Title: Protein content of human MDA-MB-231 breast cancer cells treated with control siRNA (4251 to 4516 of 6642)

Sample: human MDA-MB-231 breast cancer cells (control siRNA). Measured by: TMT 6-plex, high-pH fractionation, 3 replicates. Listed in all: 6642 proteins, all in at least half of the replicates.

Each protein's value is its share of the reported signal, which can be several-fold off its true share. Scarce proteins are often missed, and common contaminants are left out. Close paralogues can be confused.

rank	gene	protein_name	share (ppm)
4251	MEA1	Male-enhanced antigen 1	26
4252	MAPK13	Mitogen-activated protein kinase 13	26
4253	G6PC3	Glucose-6-phosphatase 3	26
4254	TMEM38B	Trimeric intracellular cation channel type B	26
4255	ZNF800	Zinc finger protein 800	26
4256	SMCR8	Guanine nucleotide exchange protein SMCR8	26
4257	RCOR3	REST corepressor 3	26
4258	PTER	N-acetyltaurine hydrolase	26
4259	UEVLD	Ubiquitin-conjugating enzyme E2 variant 3	26
4260	TTN	Titin	26
4261	CBX2	Chromobox protein homolog 2	26
4262	DPH5	Diphthine methyl ester synthase	26
4263	HACL1	2-hydroxyacyl-CoA lyase 1	26
4264	HSDL1	Inactive hydroxysteroid dehydrogenase-like protein 1	26
4265	GTPBP2	GTP-binding protein 2	26
4266	ZFPL1	Zinc finger protein-like 1	26
4267	COL12A1	Collagen alpha-1(XII) chain	26
4268	MAPKAP1	Target of rapamycin complex 2 subunit MAPKAP1	26
4269	SMAD5	Mothers against decapentaplegic homolog 5	26
4270	TFB1M	Dimethyladenosine transferase 1, mitochondrial	26
4271	SCO2	Protein SCO2 homolog, mitochondrial	26
4272	PPP3R1	Calcineurin subunit B type 1	26
4273	GLE1	mRNA export factor GLE1	26
4274	DNPH1	5-hydroxymethyl-dUMP N-hydrolase	26
4275	MARCKSL1	MARCKS-related protein	26
4276	LIMD1	LIM domain-containing protein 1	26
4277	ATP11C	Phospholipid-transporting ATPase IG	26
4278	PIP4K2C	Phosphatidylinositol 5-phosphate 4-kinase type-2 gamma	26
4279	WRAP53	Telomerase Cajal body protein 1	26
4280	CYB5R4	Cytochrome b5 reductase 4	26
4281	RAB27A	Ras-related protein Rab-27A	26
4282	CCNDBP1	Cyclin-D1-binding protein 1	26
4283	MAFF	Transcription factor MafF	26
4284	GSPT2	Eukaryotic peptide chain release factor GTP-binding subunit ERF3B	26
4285	ARHGEF11	Rho guanine nucleotide exchange factor 11	26
4286	KCTD9	BTB/POZ domain-containing protein KCTD9	26
4287	ALDH6A1	Methylmalonate-semialdehyde/malonate-semialdehyde dehydrogenase [acylating], mitochondrial	26
4288	AGPAT5	1-acyl-sn-glycerol-3-phosphate acyltransferase epsilon	26
4289	XYLB	Xylulose kinase	26
4290	TRAPPC12	Trafficking protein particle complex subunit 12	26
4291	CAPN7	Calpain-7	26
4292	HAUS8	HAUS augmin-like complex subunit 8	26
4293	DTL	Denticleless protein homolog	26
4294	NIT1	Deaminated glutathione amidase	26
4295	TGOLN2	Trans-Golgi network integral membrane protein 2	26
4296	GSTM4	Glutathione S-transferase Mu 4	25
4297	SNX18	Sorting nexin-18	25
4298	SLC25A19	Mitochondrial thiamine pyrophosphate carrier	25
4299	RHOBTB3	Rho-related BTB domain-containing protein 3	25
4300	JMJD1C	Probable JmjC domain-containing histone demethylation protein 2C	25
4301	PIBF1	Progesterone-induced-blocking factor 1	25
4302	NAA20	N-alpha-acetyltransferase 20	25
4303	OSMR	Oncostatin-M-specific receptor subunit beta	25
4304	PIGU	GPI-anchor transamidase component PIGU	25
4305	GABARAPL2	Gamma-aminobutyric acid receptor-associated protein-like 2	25
4306	DDX60L	Probable ATP-dependent RNA helicase DDX60-like	25
4307	PROCR	Endothelial protein C receptor	25
4308	TBC1D2B	TBC1 domain family member 2B	25
4309	MFN1	Mitofusin-1	25
4310	SNF8	Vacuolar-sorting protein SNF8	25
4311	SORT1	Sortilin	25
4312	BRD3	Bromodomain-containing protein 3	25
4313	NLRP1	NACHT, LRR and PYD domains-containing protein 1	25
4314	AMOTL2	Angiomotin-like protein 2	25
4315	ATP5F1D	ATP synthase F(1) complex subunit delta, mitochondrial	25
4316	HAX1	HCLS1-associated protein X-1	25
4317	COA6	Cytochrome c oxidase assembly factor 6 homolog	25
4318	CNNM4	Metal transporter CNNM4	25
4319	COMMD3	COMM domain-containing protein 3	25
4320	BCL9L	B-cell CLL/lymphoma 9-like protein	25
4321	TBP	TATA-box-binding protein	25
4322	GFM2	Ribosome-releasing factor 2, mitochondrial	25
4323	MED4	Mediator of RNA polymerase II transcription subunit 4	25
4324	ETS1	Protein C-ets-1	25
4325	ZFP91	E3 ubiquitin-protein ligase ZFP91	25
4326	PLEKHA2	Pleckstrin homology domain-containing family A member 2	25
4327	MTMR6	Phosphatidylinositol-3,5-bisphosphate 3-phosphatase MTMR6	25
4328	DHX57	Putative ATP-dependent RNA helicase DHX57	25
4329	TMEM161A	Transmembrane protein 161A	25
4330	ZNF706	Zinc finger protein 706	25
4331	WIPI1	WD repeat domain phosphoinositide-interacting protein 1	25
4332	INTS13	Integrator complex subunit 13	25
4333	DCTN6	Dynactin subunit 6	25
4334	APBB2	Amyloid beta precursor protein binding family B member 2	25
4335	RNF2	E3 ubiquitin-protein ligase RING2	25
4336	CTPS2	CTP synthase 2	25
4337	H3BN98	40S ribosomal protein S15a	25
4338	GLYR1	Cytokine-like nuclear factor N-PAC	25
4339	MACROD1	ADP-ribose glycohydrolase MACROD1	25
4340	CDC42EP2	Cdc42 effector protein 2	25
4341	NANP	N-acylneuraminate-9-phosphatase	25
4342	FIBP	Acidic fibroblast growth factor intracellular-binding protein	25
4343	GNB1L	Guanine nucleotide-binding protein subunit beta-like protein 1	25
4344	ADAM17	Disintegrin and metalloproteinase domain-containing protein 17	25
4345	NMT2	Glycylpeptide N-tetradecanoyltransferase	25
4346	PTPRG	Receptor-type tyrosine-protein phosphatase gamma	25
4347	SERINC3	Serine incorporator 3	25
4348	UBE2E1	Ubiquitin-conjugating enzyme E2 E1	25
4349	PAIP2	Polyadenylate-binding protein-interacting protein 2	25
4350	SIRT1	NAD-dependent protein deacetylase sirtuin-1	25
4351	LRSAM1	E3 ubiquitin-protein ligase LRSAM1	25
4352	CASP7	Caspase-7	25
4353	POLR2L	DNA-directed RNA polymerases I, II, and III subunit RPABC5	25
4354	RLIG1	RNA ligase 1	25
4355	FANCD2	Fanconi anemia group D2 protein	25
4356	FYTTD1	UAP56-interacting factor	25
4357	CAPN5	Calpain-5	25
4358	UBE2G2	Ubiquitin-conjugating enzyme E2 G2	25
4359	PIH1D1	PIH1 domain-containing protein 1	25
4360	TRIM14	Tripartite motif-containing protein 14	25
4361	AAGAB	Alpha- and gamma-adaptin-binding protein p34	24
4362	NRM	Nurim	24
4363	KLC4	Kinesin light chain 4	24
4364	SIGMAR1	Sigma non-opioid intracellular receptor 1	24
4365	ODR4	Protein odr-4 homolog	24
4366	ERMP1	Endoplasmic reticulum metallopeptidase 1	24
4367	TMEM201	Transmembrane protein 201	24
4368	VARS2	Valine--tRNA ligase, mitochondrial	24
4369	GGA2	ADP-ribosylation factor-binding protein GGA2	24
4370	MAPRE3	Microtubule-associated protein RP/EB family member 3	24
4371	COPS7B	COP9 signalosome complex subunit 7b	24
4372	THAP12	52 kDa repressor of the inhibitor of the protein kinase	24
4373	UBC	Polyubiquitin-C	24
4374	MAP3K20	Mitogen-activated protein kinase kinase kinase 20	24
4375	MICALL2	MICAL-like protein 2	24
4376	CTU2	Cytoplasmic tRNA 2-thiolation protein 2	24
4377	GTSE1	G2 and S phase-expressed protein 1	24
4378	TIMM17A	Mitochondrial import inner membrane translocase subunit Tim17-A	24
4379	TAGLN3	Transgelin-3	24
4380	FNBP1L	Formin-binding protein 1-like	24
4381	SPINDOC	Spindlin interactor and repressor of chromatin-binding protein	24
4382	SPAST	Spastin	24
4383	GSTT2	Glutathione S-transferase theta-2	24
4384	SCFD2	Sec1 family domain-containing protein 2	24
4385	TANK	TRAF family member-associated NF-kappa-B activator	24
4386	SOS1	Son of sevenless homolog 1	24
4387	CTSC	Dipeptidyl peptidase 1	24
4388	DIP2A	Disco-interacting protein 2 homolog A	24
4389	DHX35	Probable ATP-dependent RNA helicase DHX35	24
4390	UGGT2	UDP-glucose:glycoprotein glucosyltransferase 2	24
4391	SMG6	Telomerase-binding protein EST1A	24
4392	MUL1	Mitochondrial ubiquitin ligase activator of NFKB 1	24
4393	PRKAR2B	cAMP-dependent protein kinase type II-beta regulatory subunit	24
4394	ZC3H7B	Zinc finger CCCH domain-containing protein 7B	24
4395	UBQLN2	Ubiquilin-2	24
4396	BECN1	Beclin-1	24
4397	PARL	Presenilin-associated rhomboid-like protein, mitochondrial	24
4398	TANC2	Protein TANC2	24
4399	PLPBP	Pyridoxal phosphate homeostasis protein	24
4400	WDR48	WD repeat-containing protein 48	24
4401	NEPRO	Nucleolus and neural progenitor protein	24
4402	CDC34	Ubiquitin-conjugating enzyme E2 R1	24
4403	C8orf82	UPF0598 protein C8orf82	24
4404	DCAF16	DDB1- and CUL4-associated factor 16	24
4405	APOBEC3C	DNA dC->dU-editing enzyme APOBEC-3C	24
4406	LEO1	RNA polymerase-associated protein LEO1	24
4407	ERRFI1	ERBB receptor feedback inhibitor 1	24
4408	LIMK1	LIM domain kinase 1	24
4409	GOSR2	Golgi SNAP receptor complex member 2	24
4410	HLCS	Biotin--protein ligase	24
4411	HMGXB4	HMG domain-containing protein 4	24
4412	LAMTOR3	Ragulator complex protein LAMTOR3	24
4413	DNAJC21	DnaJ homolog subfamily C member 21	24
4414	TUT7	Terminal uridylyltransferase 7	24
4415	DAB2IP	Disabled homolog 2-interacting protein	24
4416	VIPAS39	Spermatogenesis-defective protein 39 homolog	24
4417	ZCCHC17	Nucleolar protein of 40 kDa	24
4418	SLC25A40	Mitochondrial glutathione transporter SLC25A40	24
4419	TTC13	Tetratricopeptide repeat protein 13	24
4420	CNOT7	CCR4-NOT transcription complex subunit 7	24
4421	C2CD5	C2 domain-containing protein 5	24
4422	MAOA	Amine oxidase [flavin-containing] A	24
4423	TMEM41A	Transmembrane protein 41A	24
4424	TPMT	Thiopurine S-methyltransferase	24
4425	MED15	Mediator of RNA polymerase II transcription subunit 15	24
4426	ZMYND11	Zinc finger MYND domain-containing protein 11	24
4427	CDR2L	Cerebellar degeneration-related protein 2-like	24
4428	NCOA7	Nuclear receptor coactivator 7	24
4429	HAUS6	HAUS augmin-like complex subunit 6	24
4430	PPP2R3B	Serine/threonine-protein phosphatase 2A regulatory subunit B'' subunit beta	24
4431	MRPS25	Small ribosomal subunit protein mS25	24
4432	DERL1	Derlin-1	23
4433	DBR1	Lariat debranching enzyme	23
4434	TRADD	Tumor necrosis factor receptor type 1-associated DEATH domain protein	23
4435	BRAF	Serine/threonine-protein kinase B-raf	23
4436	FBLIM1	Filamin-binding LIM protein 1	23
4437	QSER1	Glutamine and serine-rich protein 1	23
4438	HARS2	Histidine--tRNA ligase, mitochondrial	23
4439	TIMM21	Mitochondrial import inner membrane translocase subunit Tim21	23
4440	FAM210A	Protein FAM210A	23
4441	MPZL1	Myelin protein zero-like protein 1	23
4442	FAM120C	Constitutive coactivator of PPAR-gamma-like protein 2	23
4443	MRM1	rRNA methyltransferase 1, mitochondrial	23
4444	MTMR9	Myotubularin-related protein 9	23
4445	MID1	E3 ubiquitin-protein ligase Midline-1	23
4446	BAIAP2L1	BAR/IMD domain-containing adapter protein 2-like 1	23
4447	RNASEH2C	Ribonuclease H2 subunit C	23
4448	SGTB	Small glutamine-rich tetratricopeptide repeat-containing protein beta	23
4449	ARAP3	Arf-GAP with Rho-GAP domain, ANK repeat and PH domain-containing protein 3	23
4450	TMEM209	Transmembrane protein 209	23
4451	SLC25A15	Mitochondrial ornithine transporter 1	23
4452	GMIP	GEM-interacting protein	23
4453	APOE	Apolipoprotein E	23
4454	CSTF2T	Cleavage stimulation factor subunit 2 tau variant	23
4455	NDE1	Nuclear distribution protein nudE homolog 1	23
4456	NUDT16	U8 snoRNA-decapping enzyme	23
4457	TRIM38	E3 ubiquitin-protein ligase TRIM38	23
4458	NR2C2AP	Nuclear receptor 2C2-associated protein	23
4459	TMUB1	Transmembrane and ubiquitin-like domain-containing protein 1	23
4460	SKP2	S-phase kinase-associated protein 2	23
4461	UTP23	rRNA-processing protein UTP23 homolog	23
4462	WDR4	tRNA (guanine-N(7)-)-methyltransferase non-catalytic subunit WDR4	23
4463	POLR3F	DNA-directed RNA polymerase III subunit RPC6	23
4464	MIOS	GATOR2 complex protein MIOS	23
4465	KCTD5	BTB/POZ domain-containing protein KCTD5	23
4466	BRMS1L	Breast cancer metastasis-suppressor 1-like protein	23
4467	CHMP6	Charged multivesicular body protein 6	23
4468	ASPM	Abnormal spindle-like microcephaly-associated protein	23
4469	DSN1	Kinetochore-associated protein DSN1 homolog	23
4470	POLG	DNA polymerase subunit gamma-1	23
4471	ABTB2	Ankyrin repeat and BTB/POZ domain-containing protein 2	23
4472	CACNA2D1	Voltage-dependent calcium channel subunit alpha-2/delta-1	23
4473	DHRS1	Dehydrogenase/reductase SDR family member 1	23
4474	NAPRT	Nicotinate phosphoribosyltransferase	23
4475	VPS39	Vam6/Vps39-like protein	23
4476	NTPCR	Cancer-related nucleoside-triphosphatase	23
4477	ELP5	Elongator complex protein 5	23
4478	NSD3	Histone-lysine N-methyltransferase NSD3	23
4479	DOP1B	Protein DOP1B	23
4480	KIRREL1	Kin of IRRE-like protein 1	23
4481	MLLT1	Protein ENL	23
4482	SAMD4B	Protein Smaug homolog 2	23
4483	SNRNP27	U4/U6.U5 small nuclear ribonucleoprotein 27 kDa protein	23
4484	C11orf54	Ester hydrolase C11orf54	23
4485	CETN2	Centrin-2	23
4486	METTL14	N(6)-adenosine-methyltransferase non-catalytic subunit METTL14	23
4487	SYTL4	Synaptotagmin-like protein 4	23
4488	SDHAF2	Succinate dehydrogenase assembly factor 2, mitochondrial	23
4489	LYRM7	Complex III assembly factor LYRM7	23
4490	RAB3D	Ras-related protein Rab-3D	23
4491	FSTL1	Follistatin-related protein 1	23
4492	POLE	DNA polymerase epsilon catalytic subunit A	23
4493	GSTM2	Glutathione S-transferase Mu 2	23
4494	RANBP6	Ran-binding protein 6	23
4495	ELL	RNA polymerase II elongation factor ELL	23
4496	ARL6IP6	ADP-ribosylation factor-like protein 6-interacting protein 6	23
4497	RIMOC1	RAB7A-interacting MON1-CCZ1 complex subunit 1	22
4498	ZBTB7A	Zinc finger and BTB domain-containing protein 7A	22
4499	MEAF6	Chromatin modification-related protein MEAF6	22
4500	NDUFS4	NADH dehydrogenase [ubiquinone] iron-sulfur protein 4, mitochondrial	22
4501	ATPAF1	ATP synthase mitochondrial F1 complex assembly factor 1	22
4502	COQ6	Ubiquinone biosynthesis monooxygenase COQ6, mitochondrial	22
4503	SHARPIN	Sharpin	22
4504	FAM83G	Protein FAM83G	22
4505	TVP23C	Golgi apparatus membrane protein TVP23 homolog	22
4506	NDUFAF1	Complex I intermediate-associated protein 30, mitochondrial	22
4507	COMMD7	COMM domain-containing protein 7	22
4508	PHF23	PHD finger protein 23	22
4509	RDH13	Retinol dehydrogenase 13	22
4510	SEPTIN6	Septin-6	22
4511	VKORC1L1	Vitamin K epoxide reductase complex subunit 1-like protein 1	22
4512	RBM15B	Putative RNA-binding protein 15B	22
4513	HDGFL3	Hepatoma-derived growth factor-related protein 3	22
4514	PANX1	Pannexin-1	22
4515	FUCA1	Tissue alpha-L-fucosidase	22
4516	COX11	Cytochrome c oxidase assembly protein COX11, mitochondrial	22